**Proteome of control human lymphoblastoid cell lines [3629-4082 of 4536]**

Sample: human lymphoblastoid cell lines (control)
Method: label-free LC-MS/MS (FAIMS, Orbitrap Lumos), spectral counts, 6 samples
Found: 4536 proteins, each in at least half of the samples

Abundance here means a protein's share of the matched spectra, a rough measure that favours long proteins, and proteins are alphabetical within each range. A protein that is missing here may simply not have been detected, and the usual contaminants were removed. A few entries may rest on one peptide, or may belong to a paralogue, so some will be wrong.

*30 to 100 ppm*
AAGAB
AAMDC
AAR2
ABCG2
ABHD17B
ACOT8
ACOX3
ACYP2
AIFM2
ALG3
ALOX5
AMPD3
ANAPC16
ANAPC2
ANO6
AP1S1
AP2S1
AP5Z1
APAF1
APBB2
APIP
APTX
ASDURF
ATF2
ATP6AP1
ATPAF1
ATPAF2
ATR
ATXN3
AURKA
AURKAIP1
B4GALT5
BAG1
BAIAP2L1
BCAP29
BCL2
BCL7A
BICD2
BLM
BLOC1S5
BLOC1S6
BORCS5
BORCS7
BRAP
BRAWNIN
C11orf98
C12orf29
C19orf53
C8orf82
CA5B
CARD16
CBR3
CCDC117
CCDC144A/CCDC144BP
CCDC178
CCDC28B
CCDC59
CCDC88C
CD40
CD79B
CD81
CDC123
CDC40
CDKN1A
CDYL
CENPF
CENPV
CEPT1
CFDP1
CHAF1B
CHCHD1
CHMP5
CHMP6
CHUK
CHURC1
CIR1
CKAP2
CLK3
CLP1
CMBL
CMC1
CMC2
CNIH4
CNTNAP1
COA7
COG3
COLGALT1
COPS9
COX6A1
CRK
CROCC
CRTC2
CRYZL1
CTSA
CXXC1
CYB5R2
CYP20A1
DAXX
DCAKD
DDX10
DENND4C
DERL2
DHX8
DNM3
DPM3
DPPA4
DPY30
DYNLT1
ELL
ELOF1
EP400
EPHA2
ERAL1
ERBIN
ERG28
ERLIN1
ESF1
EXOC3
EXOSC3
EXPH5
FAM136A
FAM210A
FAM241A
FAM76B
FASTKD1
FAU
FCHO1
FCSK
FDX2
FN3KRP
FTH1
GALNT1
GAMT
GCLM
GDAP1
GEMIN2
GEMIN6
GINS3
GK2
GLCCI1
GNG2
GNL2
GNL3L
GP1BA
GPT
GSTT1
GTF2A1
GTF2A2
GTPBP6
GYPC
H2AC4/H2AC6/H2AC7/…
HAUS2
HAX1
HCK/LYN
HERPUD1
HLA-DMA
HLA-H
HMGN2
HMGN3
HPS5
HSCB
HSD17B7
HSPA13
IFIT2
IFITM2
IFT27
INIP
INTS6
IQSEC1
IRF7
KATNAL2
KCTD12
KHDC4
KNTC1
KRR1
LAGE3
LAMP3
LAPTM5
LEO1
LIME1
LIMK1
LIPA
LMAN2L
LNPK
LPCAT3
LRCH1
LRRFIP2
LRWD1
LSM1
LXN
MAGED1
MAIP1
MALSU1
MAP1LC3B/MAP1LC3B2
MAP3K4
MAPK8/MAPK9/MAPK10
MAPKAPK5
MARS2
MB21D2
MECP2
MED19
MED22
MED9
METTL26
METTL5
MFSD10
MGST1
MGST2
Mgu
MIEN1
MIER1
MITD1
MKRN2
MMGT1
MMTAG2
MMUT
MOB4
MPC1
MPV17
MPZL1
MRGBP
MRPL30
MRPL33
MRPL34
MRPL38
MRPL43
MRPL52
MSMO1
MT-ATP6
MT-CO1
MT-CO3
MT-ND1
MT-ND2
MT1E/MT1G/MT1M/…
MTA3
MTHFS
MTMR14
MTR
MTRR
MYLK
NABP2
NAT1
NBAS
NCAPD3
NCAPG2
NCBP2
NCBP2AS2
NCK2
NDUFA11
NDUFAF1
NDUFAF3
NDUFC2
NEK6
NEK7
NELFA
NFKBIA
NFX1
NFYA
NGDN
NOL7
NOP10
NOP16
NRBF2
NRGN
NSD2
NSMCE4A
NT5DC2
NTMT1
NUDT18
NUDT3
NUDT9
OBI1
OPA3
ORC5
OXR1
OXSM
PCIF1
PDCD2
PDE6D
PGM3
PHF8
PHKA1
PI4K2A
PIAS1
PIGBOS1
PIGS
PIK3R2
PLP2
PLSCR1
PNISR
POLR1D
POLR2F
POLR3B
POLR3E
PPIL2
PPM1B
PPP1R11
PPP2R2D
PRDM5
PRKACG
PRKCH
PRPF39
PTP4A2
PYROXD2
QTRT2
R3HDM1
RAB43
RAB4A
RAB4B
RAD18
RALB
RAPGEF6
RBIS
RBM12B
RBM38
RBM42
RBMX2
RFFL
RHOC
RIPK2
RMC1
RNASEH1
RNF31
ROMO1
RPL22L1
RPL26L1
RPL37
RPL39P5/RPL39
RPL7L1
RPP38
RPRD1A
RPRD2
RPS29
RPS6KB2
RPTOR
RRP15
RSBN1
RTN1
RTN3
RTN4IP1
RUSF1
S100A4
SCAMP4
SDHAF2
SELENOI
SFT2D2
SFXN3
SGF29
SGTB
SHCBP1
SHROOM1
SIRT5
SLC12A2
SLC16A7
SLC25A40
SLC2A5
SLC30A7
SLC35F6
SLC38A5
SLC66A2
SMAD2/SMAD3/SMAD9
SMARCAL1
SMIM20
SP110
SPAST
SPC25
SPEM1
SRGN
SS18
SSBP3
SSR3
ST7
STAMBPL1
STARD3NL
STK17B
STK31
STK33
STRIP1
STX16
SUDS3
SUPT7L
SYNE3
TATDN2
TBC1D1
TCF7
TET1
TGS1
THG1L
THOC7
TIMELESS
TIMM22
TMA16
TMCC3
TMEM126B
TMEM161A
TMEM167A
TMEM256
TMEM41A
TMEM41B
TMX2
TOP3B
TPM2
TRAF2
TRAPPC6B
TRIT1
TRMT11
TRMT2A
TTC9C
TTI2
TUBB2B
TUT7
TXNL4A
UBE2C
UBE2D2/UBE2D3
UBE2E1
UBE3C
UBR1
UBXN6
UEVLD
UQCC1
UQCC2
UQCR10
UQCRQ
URM1
USP13
USP8
UTP23
UTP25
UTP4
UVRAG
VAMP2/VAMP3
VIPAS39
VKORC1L1
VMA21
VMP1
VPS36
VPS37A
VPS4A
VPS50
WASH2P/WASH3P/WASH6P
WDR4
WDR76
WDR89
YIF1A
YIPF4
ZBTB8OS
ZCCHC7
ZFAND6
ZNF316
ZNF706
ZNF830
ZNFX1
ZWILCH
ZWINT